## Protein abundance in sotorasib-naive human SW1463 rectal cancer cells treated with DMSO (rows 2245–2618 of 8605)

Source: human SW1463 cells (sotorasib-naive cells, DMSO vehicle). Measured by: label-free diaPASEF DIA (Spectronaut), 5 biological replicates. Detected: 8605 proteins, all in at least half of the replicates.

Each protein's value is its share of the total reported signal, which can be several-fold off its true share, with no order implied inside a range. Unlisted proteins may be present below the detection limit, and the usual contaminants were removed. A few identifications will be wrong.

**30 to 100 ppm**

| symbol | protein |
| --- | --- |
| 001 |  |
| AAMP | Angio-associated migratory cell protein |
| AARS2 | Alanine--tRNA ligase, mitochondrial |
| AATF | Protein AATF |
| ABCB10 | ATP-binding cassette sub-family B member 10, mitochondrial |
| ABCC3 | ATP-binding cassette sub-family C member 3 |
| ABHD16A | Phosphatidylserine lipase ABHD16A |
| ABI1 | Abl interactor 1 |
| ACOT13 | Acyl-coenzyme A thioesterase 13 |
| ACOT9 | Acyl-coenzyme A thioesterase 9, mitochondrial |
| ACP6 | Lysophosphatidic acid phosphatase type 6 |
| ACSL6 | Long-chain-fatty-acid--CoA ligase 6 |
| ACTN2 | Alpha-actinin-2 |
| ACTR1B | Beta-centractin |
| ACYP1 | Acylphosphatase-1 |
| ADISSP | Adipose-secreted signaling protein |
| ADNP | Activity-dependent neuroprotector homeobox protein |
| ADPRS | ADP-ribosylhydrolase ARH3 |
| AGAP1 | ArfGAP with GTPase domain, ankyrin repeat and PH domain 1 |
| AK6 | Adenylate kinase isoenzyme 6 |
| AKAP1 | A-kinase anchor protein 1, mitochondrial |
| ALG1 | Chitobiosyldiphosphodolichol beta-mannosyltransferase |
| AQR | RNA helicase aquarius |
| ARFGAP1 | ADP-ribosylation factor GTPase-activating protein 1 |
| ARFIP1 | Arfaptin-1 |
| ARFIP2 | Arfaptin-2 |
| ARHGAP27 | Rho GTPase-activating protein 27 |
| ARHGEF1 | Rho guanine nucleotide exchange factor 1 |
| ARL6IP4 | ADP-ribosylation factor-like protein 6-interacting protein 4 |
| ARMC1 | Armadillo repeat-containing protein 1 |
| ARMC10 | Armadillo repeat-containing protein 10 |
| ARMT1 | Damage-control phosphatase ARMT1 |
| ASCC3 | Activating signal cointegrator 1 complex subunit 3 |
| ATG7 | Ubiquitin-like modifier-activating enzyme ATG7 |
| ATL2 | Atlastin-2 |
| ATP6V0D1 | V-type proton ATPase subunit |
| ATPAF1 | ATP synthase mitochondrial F1 complex assembly factor 1 |
| AUH | Methylglutaconyl-CoA hydratase, mitochondrial |
| B2M | Beta-2-microglobulin |
| BCKDHA | 2-oxoisovalerate dehydrogenase subunit alpha, mitochondrial |
| BLTP3B | Bridge-like lipid transfer protein family member 3B |
| C2CD5 | C2 domain-containing protein 5 |
| CA13 | Carbonic anhydrase 13 |
| CARHSP1 | Calcium-regulated heat-stable protein 1 |
| CASP3 | Caspase-3 |
| CBX5 | Chromobox protein homolog 5 |
| CCNK | Cyclin-K |
| CD2BP2 | CD2 antigen cytoplasmic tail-binding protein 2 |
| CD44 | CD44 antigen |
| CD63 | CD63 antigen |
| CDC123 | Translation initiation factor eIF2 assembly protein |
| CDC73 | Parafibromin |
| CDCP1 | CUB domain-containing protein 1 |
| CHD1L | Chromodomain-helicase-DNA-binding protein 1-like |
| CHID1 | Chitinase domain-containing protein 1 |
| CHMP2B | Charged multivesicular body protein 2b |
| CIB1 | Calcium and integrin-binding protein 1 |
| CIRBP | Cold-inducible RNA-binding protein |
| CLP1 | Polyribonucleotide 5'-hydroxyl-kinase Clp1 |
| CLPP | ATP-dependent Clp protease proteolytic subunit, mitochondrial |
| CLPTM1 | Putative lipid scramblase CLPTM1 |
| CLTB | Clathrin light chain B |
| CNOT10 | CCR4-NOT transcription complex subunit 10 |
| CNP | 2',3'-cyclic-nucleotide 3'-phosphodiesterase |
| COG1 | Conserved oligomeric Golgi complex subunit 1 |
| COG8 | Conserved oligomeric Golgi complex subunit 8 |
| COMMD9 | COMM domain-containing protein 9 |
| COPS2 | COP9 signalosome complex subunit 2 |
| COPS7A | COP9 signalosome complex subunit 7a |
| COQ6 | Ubiquinone biosynthesis monooxygenase COQ6, mitochondrial |
| CPSF2 | Cleavage and polyadenylation specificity factor subunit 2 |
| CRNKL1 | Crooked neck-like protein 1 |
| CRYBG1 | Beta/gamma crystallin domain-containing protein 1 |
| CTSB | Cathepsin B |
| CUL5 | Cullin-5 |
| CWF19L1 | CWF19-like protein 1 |
| CYBA | Cytochrome b-245 light chain |
| CYP2J2 | Cytochrome P450 2J2 |
| DCAF13 | DDB1- and CUL4-associated factor 13 |
| DCK | Deoxycytidine kinase |
| DDRGK1 | DDRGK domain-containing protein 1 |
| DDX10 | Probable ATP-dependent RNA helicase DDX10 |
| DDX24 | ATP-dependent RNA helicase DDX24 |
| DDX52 | Probable ATP-dependent RNA helicase DDX52 |
| DGAT1 | Diacylglycerol O-acyltransferase 1 |
| DGLUCY | D-glutamate cyclase, mitochondrial |
| DMAC1 | Distal membrane-arm assembly complex protein 1 |
| DMAC2L | ATP synthase subunit s, mitochondrial |
| DNAH6 | Dynein axonemal heavy chain 6 |
| DNAJC10 | DnaJ homolog subfamily C member 10 |
| DNTTIP2 | Deoxynucleotidyltransferase terminal-interacting protein 2 |
| DPAGT1 | UDP-N-acetylglucosamine--dolichyl-phosphate N-acetylglucosaminephosphotransferase |
| DPP9 | Dipeptidyl peptidase 9 |
| DYNC2I1 | Cytoplasmic dynein 2 intermediate chain 1 |
| ECSIT | Evolutionarily conserved signaling intermediate in Toll pathway, mitochondrial |
| EEF1A2 | Elongation factor 1-alpha 2 |
| EEF1AKMT4 | EEF1A lysine methyltransferase 4 |
| EHD3 | EH domain-containing protein 3 |
| EIF1AD | Probable RNA-binding protein EIF1AD |
| EIF2AK2 | Interferon-induced, double-stranded RNA-activated protein kinase |
| ELP1 | Elongator complex protein 1 |
| ELP3 | Elongator complex protein 3 |
| EMD | Emerin |
| ENDOD1 | Endonuclease domain-containing 1 protein |
| ENOSF1 | Mitochondrial enolase superfamily member 1 |
| EPB41 | Protein 4.1 |
| EXOSC4 | Exosome complex component RRP41 |
| FAM3C | Protein FAM3C |
| FAM83H | Family with sequence similarity 83 member H |
| FAM91A1 | Protein FAM91A1 |
| FAU | Ubiquitin-like FUBI-ribosomal protein eS30 fusion protein |
| FGD4 | FYVE, RhoGEF and PH domain containing 4 |
| FIP1L1 | Pre-mRNA 3'-end-processing factor FIP1 |
| FKBP8 | Peptidyl-prolyl cis-trans isomerase FKBP8 |
| FLAD1 | FAD synthase |
| FSHR | Follicle-stimulating hormone receptor |
| FXN | Frataxin, mitochondrial |
| GABARAPL2 | Gamma-aminobutyric acid receptor-associated protein-like 2 |
| GAK | Cyclin-G-associated kinase |
| GALK2 | N-acetylgalactosamine kinase |
| GALNT3 | Polypeptide N-acetylgalactosaminyltransferase 3 |
| GATD1 | Glutamine amidotransferase-like class 1 domain-containing protein 1 |
| GCLM | Glutamate--cysteine ligase regulatory subunit |
| GHDC | GH3 domain-containing protein |
| GIT1 | ARF GTPase-activating protein GIT1 |
| GLT8D1 | Glycosyltransferase 8 domain-containing protein 1 |
| GLUL | Glutamine synthetase |
| GOLGA5 | Golgin subfamily A member 5 |
| GPKOW | G-patch domain and KOW motifs-containing protein |
| GSDMA | Gasdermin-A |
| GSS | Glutathione synthetase |
| GSTM4 | Glutathione S-transferase Mu 4 |
| GTF2F1 | General transcription factor IIF subunit 1 |
| GTF2F2 | General transcription factor IIF subunit 2 |
| GTF3C1 | General transcription factor 3C polypeptide 1 |
| GTF3C2 | General transcription factor 3C polypeptide 2 |
| GTF3C5 | General transcription factor 3C polypeptide 5 |
| GUK1 | Guanylate kinase |
| H2BK1 | Histone H2B type 2-K1 |
| HAAO | 3-hydroxyanthranilate 3,4-dioxygenase |
| HDGFL2 | Hepatoma-derived growth factor-related protein 2 |
| HGD | Homogentisate 1,2-dioxygenase |
| HGS | Hepatocyte growth factor-regulated tyrosine kinase substrate |
| HID1 | Protein HID1 |
| HIGD2A | HIG1 domain family member 2A, mitochondrial |
| HINT3 | Adenosine 5'-monophosphoramidase HINT3 |
| HOOK1 | Protein Hook homolog 1 |
| HRAS | GTPase HRas |
| HSPA13 | Heat shock 70 kDa protein 13 |
| IAH1 | Isoamyl acetate-hydrolyzing esterase 1 homolog |
| ILDR1 | Immunoglobulin-like domain-containing receptor 1 |
| ISY1 | Pre-mRNA-splicing factor ISY1 homolog |
| ITPK1 | Inositol-tetrakisphosphate 1-kinase |
| JAGN1 | Protein jagunal homolog 1 |
| JAKMIP3 | Janus kinase and microtubule-interacting protein 3 |
| JPT2 | Jupiter microtubule associated homolog 2 |
| KATNAL2 | Katanin p60 ATPase-containing subunit A-like 2 |
| KHK | Ketohexokinase |
| KIAA0319L | Dyslexia-associated protein KIAA0319-like protein |
| KPNA6 | Importin subunit alpha-7 |
| LAMTOR3 | Ragulator complex protein LAMTOR3 |
| LARP4B | La-related protein 4B |
| LCLAT1 | Lysocardiolipin acyltransferase 1 |
| LCN2 | Neutrophil gelatinase-associated lipocalin |
| LPCAT2 | Lysophosphatidylcholine acyltransferase 2 |
| LRATD2 | Protein LRATD2 |
| LSM1 | U6 snRNA-associated Sm-like protein LSm1 |
| LSM4 | U6 snRNA-associated Sm-like protein LSm4 |
| LUC7L3 | Luc7-like protein 3 |
| LXN | Latexin |
| MAN2C1 | Alpha-mannosidase 2C1 |
| MAP2K3 | Dual specificity mitogen-activated protein kinase kinase 3 |
| MARS2 | Methionine--tRNA ligase, mitochondrial |
| MCAT | Malonyl-CoA-acyl carrier protein transacylase, mitochondrial |
| MCU | Calcium uniporter protein, mitochondrial |
| MED24 | Mediator of RNA polymerase II transcription subunit 24 |
| METAP1 | Methionine aminopeptidase 1 |
| MFSD10 | Major facilitator superfamily domain-containing protein 10 |
| MGAT2 | Alpha-1,6-mannosyl-glycoprotein 2-beta-N-acetylglucosaminyltransferase |
| MIA2 | Melanoma inhibitory activity protein 2 |
| MICOS13 | MICOS complex subunit MIC13 |
| MIEN1 | Migration and invasion enhancer 1 |
| MKI67 | Proliferation marker protein Ki-67 |
| MMS19 | MMS19 nucleotide excision repair protein homolog |
| MPC2 | Mitochondrial pyruvate carrier 2 |
| MPP1 | 55 kDa erythrocyte membrane protein |
| MRPL16 | Large ribosomal subunit protein uL16m |
| MRPS12 | Small ribosomal subunit protein uS12m |
| MRPS18B | Small ribosomal subunit protein mS40 |
| MRPS24 | Small ribosomal subunit protein uS3m |
| MRPS5 | Small ribosomal subunit protein uS5m |
| MRPS7 | Small ribosomal subunit protein uS7m |
| MRPS9 | Small ribosomal subunit protein uS9m |
| MRRF | Ribosome-recycling factor, mitochondrial |
| MT-CYB | Cytochrome b |
| MTX2 | Metaxin-2 |
| MYL3 | Myosin light chain 3 |
| NAA16 | N-alpha-acetyltransferase 16, NatA auxiliary subunit |
| NAA20 | N-alpha-acetyltransferase 20 |
| NAA50 | N-alpha-acetyltransferase 50 |
| NADSYN1 | Glutamine-dependent NAD(+) synthetase |
| NBEAL2 | Neurobeachin-like protein 2 |
| NCAPH | Condensin complex subunit 2 |
| NCOA5 | Nuclear receptor coactivator 5 |
| NDUFA12 | NADH dehydrogenase [ubiquinone] 1 alpha subcomplex subunit 12 |
| NDUFA2 | NADH dehydrogenase [ubiquinone] 1 alpha subcomplex subunit 2 |
| NDUFA6 | NADH dehydrogenase [ubiquinone] 1 alpha subcomplex subunit 6 |
| NDUFA8 | NADH dehydrogenase [ubiquinone] 1 alpha subcomplex subunit 8 |
| NDUFAF2 | NADH dehydrogenase [ubiquinone] 1 alpha subcomplex assembly factor 2 |
| NDUFAF7 | Protein arginine methyltransferase NDUFAF7, mitochondrial |
| NDUFB9 | NADH dehydrogenase [ubiquinone] 1 beta subcomplex subunit 9 |
| NDUFS5 | NADH dehydrogenase [ubiquinone] iron-sulfur protein 5 |
| NDUFS8 | NADH dehydrogenase [ubiquinone] iron-sulfur protein 8, mitochondrial |
| NELFCD | Negative elongation factor C/D |
| NEMF | Ribosome quality control complex subunit NEMF |
| NFYB | Nuclear transcription factor Y subunit beta |
| NIPSNAP2 | Protein NipSnap homolog 2 |
| NOL6 | Nucleolar protein 6 |
| NOP10 | H/ACA ribonucleoprotein complex subunit 3 |
| NOP14 | Nucleolar protein 14 |
| NOP16 | Nucleolar protein 16 |
| NPLOC4 | Nuclear protein localization protein 4 homolog |
| NQO2 | Ribosyldihydronicotinamide dehydrogenase [quinone] |
| NRDC | Nardilysin |
| NUDT16 | U8 snoRNA-decapping enzyme |
| NUP153 | Nuclear pore complex protein Nup153 |
| NUP214 | Nuclear pore complex protein Nup214 |
| NUP50 | Nuclear pore complex protein Nup50 |
| NUP54 | Nucleoporin p54 |
| NUP85 | Nuclear pore complex protein Nup85 |
| NXF1 | Nuclear RNA export factor 1 |
| OGT | UDP-N-acetylglucosamine--peptide N-acetylglucosaminyltransferase 110 kDa subunit |
| OSBPL8 | Oxysterol-binding protein-related protein 8 |
| OXSM | 3-oxoacyl-[acyl-carrier-protein] synthase, mitochondrial |
| PAAF1 | Proteasomal ATPase-associated factor 1 |
| PABPC4 | Polyadenylate-binding protein 4 |
| PALD1 | Paladin |
| PAPOLA | Poly(A) polymerase alpha |
| PARN | Poly(A)-specific ribonuclease PARN |
| PATL1 | Protein PAT1 homolog 1 |
| PDCD2L | Programmed cell death protein 2-like |
| PDCD4 | Programmed cell death protein 4 |
| PDCL3 | Phosducin-like protein 3 |
| PEF1 | Peflin |
| PFDN5 | Prefoldin subunit 5 |
| PIGT | GPI-anchor transamidase component PIGT |
| PIGU | GPI-anchor transamidase component PIGU |
| PLD3 | 5'-3' exonuclease PLD3 |
| PLEKHG3 | Pleckstrin homology and RhoGEF domain containing G3 |
| PLOD1 | Procollagen-lysine,2-oxoglutarate 5-dioxygenase 1 |
| PLSCR1 | Phospholipid scramblase 1 |
| PLXNB2 | Plexin-B2 |
| PMVK | Phosphomevalonate kinase |
| POLR1A | DNA-directed RNA polymerase I subunit RPA1 |
| POLR1E | DNA-directed RNA polymerase I subunit RPA49 |
| POTEJ | POTE ankyrin domain family member J |
| PPA2 | Inorganic pyrophosphatase 2, mitochondrial |
| PPIL3 | Peptidyl-prolyl cis-trans isomerase-like 3 |
| PPM1H | Protein phosphatase 1H |
| PPP1R12A | Protein phosphatase 1 regulatory subunit 12A |
| PPP1R1B | Protein phosphatase 1 regulatory subunit 1B |
| PPP2R5E | Serine/threonine-protein phosphatase 2A 56 kDa regulatory subunit epsilon isoform |
| PPWD1 | Peptidylprolyl isomerase domain and WD repeat-containing protein 1 |
| PQBP1 | Polyglutamine-binding protein 1 |
| PRPF40A | Pre-mRNA-processing factor 40 homolog A |
| PRRC2C | Protein PRRC2C |
| PTGFRN | Prostaglandin F2 receptor negative regulator |
| PTRH2 | Peptidyl-tRNA hydrolase 2, mitochondrial |
| PUM3 | Pumilio homolog 3 |
| PYCR3 | Pyrroline-5-carboxylate reductase 3 |
| RAB13 | Ras-related protein Rab-13 |
| RAB3D | Ras-related protein Rab-3D |
| RAB3GAP1 | Rab3 GTPase-activating protein catalytic subunit |
| RABGGTB | Geranylgeranyl transferase type-2 subunit beta |
| RABL6 | Rab-like protein 6 |
| RANBP3 | Ran-binding protein 3 |
| RARRES1 | Retinoic acid receptor responder protein 1 |
| RARS2 | Probable arginine--tRNA ligase, mitochondrial |
| RCL1 | RNA 3'-terminal phosphate cyclase-like protein |
| REXO2 | Oligoribonuclease, mitochondrial |
| RFT1 | Man(5)GlcNAc(2)-PP-dolichol translocation protein RFT1 |
| RIC8A | Chaperone Ric-8A |
| RNF40 | E3 ubiquitin-protein ligase BRE1B |
| RNH1 | Ribonuclease inhibitor |
| RNPS1 | RNA-binding protein with serine-rich domain 1 |
| RPP30 | Ribonuclease P protein subunit p30 |
| RRP1B | Ribosomal RNA processing protein 1 homolog B |
| RTF1 | RNA polymerase-associated protein RTF1 homolog |
| SAR1A | Small COPII coat GTPase SAR1A |
| SART1 | U4/U6.U5 tri-snRNP-associated protein 1 |
| SCAMP3 | Secretory carrier-associated membrane protein 3 |
| SCO1 | Protein SCO1 homolog, mitochondrial |
| SDCBP | Syntenin-1 |
| SEC13 | Protein SEC13 homolog |
| SEC16A | Protein transport protein Sec16A |
| SEC24A | Protein transport protein Sec24A |
| SEC62 | Translocation protein SEC62 |
| SF3A2 | Splicing factor 3A subunit 2 |
| SFI1 | Protein SFI1 homolog |
| SFXN3 | Sideroflexin-3 |
| SGPL1 | Sphingosine-1-phosphate lyase 1 |
| SGTA | Small glutamine-rich tetratricopeptide repeat-containing protein alpha |
| SH3BGRL2 | SH3 domain-binding glutamic acid-rich-like protein 2 |
| SH3GL1 | Endophilin-A2 |
| SHPK | Sedoheptulokinase |
| SHTN1 | Shootin-1 |
| SIGMAR1 | Sigma non-opioid intracellular receptor 1 |
| SLC12A7 | Solute carrier family 12 member 7 |
| SLC25A15 | Mitochondrial ornithine transporter 1 |
| SLC27A2 | Long-chain fatty acid transport protein 2 |
| SLC27A3 | Long-chain fatty acid transport protein 3 |
| SLC33A1 | Acetyl-coenzyme A transporter 1 |
| SLC35C1 | GDP-fucose transporter 1 |
| SLC38A1 | Sodium-coupled neutral amino acid symporter 1 |
| SLTM | SAFB-like transcription modulator |
| SMARCA4 | SWI/SNF related, matrix associated, actin dependent regulator of chromatin, subfamily a, member 4 |
| SMARCD2 | SWI/SNF-related matrix-associated actin-dependent regulator of chromatin subfamily D member 2 |
| SNF8 | Vacuolar-sorting protein SNF8 |
| SNRPB2 | U2 small nuclear ribonucleoprotein B'' |
| SSR3 | Translocon-associated protein subunit gamma |
| STAG1 | Cohesin subunit SA-1 |
| STAT3 | Signal transducer and activator of transcription 3 |
| STRBP | Spermatid perinuclear RNA-binding protein |
| STX3 | Syntaxin-3 |
| STXBP2 | Syntaxin-binding protein 2 |
| STXBP3 | Syntaxin-binding protein 3 |
| SUMF2 | Inactive C-alpha-formylglycine-generating enzyme 2 |
| SYMPK | Symplekin |
| TBL1XR1 | F-box-like/WD repeat-containing protein TBL1XR1 |
| TECR | Very-long-chain enoyl-CoA reductase |
| THUMPD3 | tRNA (guanine(6)-N(2))-methyltransferase THUMP3 |
| TIAL1 | Nucleolysin TIAR |
| TJP1 | Tight junction protein 1 |
| TLE3 | Transducin-like enhancer protein 3 |
| TMEM126A | Transmembrane protein 126A |
| TMEM214 | Transmembrane protein 214 |
| TMUB1 | Transmembrane and ubiquitin-like domain-containing protein 1 |
| TNPO3 | Transportin-3 |
| TP53RK | EKC/KEOPS complex subunit TP53RK |
| TPD52L1 | Tumor protein D53 |
| TRAPPC3 | Trafficking protein particle complex subunit 3 |
| TRIM2 | Tripartite motif-containing protein 2 |
| TRIP12 | E3 ubiquitin-protein ligase |
| TRMT11 | tRNA (guanine(10)-N(2))-methyltransferase TRMT11 |
| TSTD1 | Thiosulfate:glutathione sulfurtransferase |
| TTYH3 | Protein tweety homolog 3 |
| TUSC2 | Tumor suppressor candidate 2 |
| UBA6 | Ubiquitin-like modifier-activating enzyme 6 |
| UBE2D4 | Ubiquitin-conjugating enzyme E2 D4 |
| UBQLN1 | Ubiquilin-1 |
| UBR5 | E3 ubiquitin-protein ligase UBR5 |
| UBXN1 | UBX domain-containing protein 1 |
| UBXN4 | UBX domain-containing protein 4 |
| UCK2 | Uridine-cytidine kinase 2 |
| UGT1A1 | UDP-glucuronosyltransferase 1A1 |
| UQCRB | Cytochrome b-c1 complex subunit 7 |
| USP24 | Ubiquitin carboxyl-terminal hydrolase 24 |
| USP47 | Ubiquitin carboxyl-terminal hydrolase 47 |
| VBP1 | Prefoldin subunit 3 |
| VILL | Villin-like protein |
| VPS16 | Vacuolar protein sorting-associated protein 16 homolog |
| VPS52 | Vacuolar protein sorting-associated protein 52 homolog |
| VPS53 | Vacuolar protein sorting-associated protein 53 homolog |
| WASHC4 | WASH complex subunit 4 |
| WBP11 | WW domain-binding protein 11 |
| WDR11 | WD repeat-containing protein 11 |
| XPO4 | Exportin-4 |
| XRCC1 | DNA repair protein XRCC1 |
| XRCC4 | DNA repair protein XRCC4 |
| YME1L1 | ATP-dependent zinc metalloprotease YME1L1 |
| YTHDF2 | YTH domain-containing family protein 2 |
| YY1 | Transcriptional repressor protein YY1 |
| ZFR | Zinc finger RNA-binding protein |
| ZRANB2 | Zinc finger Ran-binding domain-containing protein 2 |